# Ribosomal protein L24 (RPL24), Canis lupus [A0A5F4D9C7]

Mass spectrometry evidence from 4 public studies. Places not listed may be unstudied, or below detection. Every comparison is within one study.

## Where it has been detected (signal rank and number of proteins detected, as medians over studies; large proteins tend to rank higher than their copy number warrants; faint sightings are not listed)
endothelial colony-forming cells  #320 of 7200 (1 study)
SI-6 cells (Canis lupus familiaris with Influenza A virus)  #350 of 1300 (1 study)
MDCK cells (Canis lupus familiaris with Influenza A virus)  #350 of 1300 (1 study)

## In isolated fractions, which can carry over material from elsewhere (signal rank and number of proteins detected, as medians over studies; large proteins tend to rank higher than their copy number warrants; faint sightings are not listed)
dog uterine stromal cells, extracellular vesicles  #170 of 2200 (1 study)
duodenum, mucus  #720 of 3300 (1 study)
jejunum, mucus  #750 of 3500 (1 study)
distal colon, mucus  #810 of 3600 (1 study)
ileum, mucus  #870 of 3100 (1 study)